**Escherichia coli folD Bifunctional protein FolD**

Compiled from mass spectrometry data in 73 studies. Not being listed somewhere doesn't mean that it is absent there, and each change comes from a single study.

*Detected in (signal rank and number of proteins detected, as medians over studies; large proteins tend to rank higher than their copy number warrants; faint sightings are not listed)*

biofilm | no. 520 of 2100 (2 studies, 340 to 700)
cultured cells (Escherichia coli with Escherichia phage hildybeyeler) | no. 720 of 2400 (1 study)
cultured cells | no. 630 of 1700 (64 studies, middle half 480 to 730)
cultured cells (Escherichia coli with Piromyces finnis) | no. 620 of 1600 (1 study)
cultured cells (Escherichia coli with Eggerthella lenta) | no. 650 of 1300 (1 study)
adhered cells | no. 610 of 1000 (1 study)
cultured cells (Escherichia coli with Escherichia virus T7) | no. 1000 of 2700 (1 study)

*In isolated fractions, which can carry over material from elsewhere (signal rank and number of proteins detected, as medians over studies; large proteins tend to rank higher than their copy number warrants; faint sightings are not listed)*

cultured cells, soluble fraction | no. 420 of 2100 (1 study)
cultured cells, soluble high molecular weight fraction | no. 490 of 1800 (1 study)
cultured cells, insoluble fraction | no. 560 of 1900 (1 study)

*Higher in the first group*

90 min outgrowth vs stationary phase (0 min) [Escherichia coli K-12 cells growing in LB]: 3-fold (n=2)

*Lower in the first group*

periplasmic hGH production (DsbA signal peptide) vs empty vector [Escherichia coli W3110 Δrha cells carrying a rhamnose-inducible expression vector, grown in LB]: 2-fold (n=3)
periplasmic hGH production (OmpA signal peptide) vs empty vector [Escherichia coli W3110 Δrha cells carrying a rhamnose-inducible expression vector, grown in LB]: 1.9-fold (n=3)
human serum vs RPMI medium, 2 h [Escherichia coli clinical strain MS14384 cells]: 1.5-fold (n=6)

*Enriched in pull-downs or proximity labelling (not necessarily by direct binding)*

Ap3A photoaffinity probe with UV vs beads only [streptavidin pull-downs from wild-type Escherichia coli cell lysate]: 15-fold (n=3)
Ap3A photoaffinity probe vs control compound con-1 [streptavidin pull-downs from wild-type Escherichia coli cell lysate]: 17-fold (n=3)
Ap3A photoaffinity probe vs probe with excess unlabeled Ap3A competitor [streptavidin pull-downs from wild-type Escherichia coli cell lysate]: 7.1-fold (n=3)
Ap4A photoaffinity probe with UV vs beads only [streptavidin pull-downs from wild-type Escherichia coli cell lysate]: 290-fold (n=3); this study has 2 more such comparisons
PL10 probe enrichment vs DMSO [probe-labelled proteins enriched from live Escherichia coli K12 ΔpdxJ cells]: 2.4-fold (n=3)